## Alcohol dehydrogenase cytochrome c subunit (adhB) in Pseudomonas putida [Q88GU4]

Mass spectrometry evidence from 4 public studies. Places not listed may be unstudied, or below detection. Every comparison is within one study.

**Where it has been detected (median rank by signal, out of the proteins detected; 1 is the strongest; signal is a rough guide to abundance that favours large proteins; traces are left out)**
- cultured cells [no. 1300 of 2100 (3 studies, 1000 to 1500)]

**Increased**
- isoprenol vs no isoprenol, in Pseudomonas putida KT2440 strain HGL0496 cultured in M9 glucose medium: 19x (n=3)
- isoprenol vs no isoprenol, in Pseudomonas putida KT2440 strain HGL0500 cultured in M9 glucose medium: 9.2x (n=3)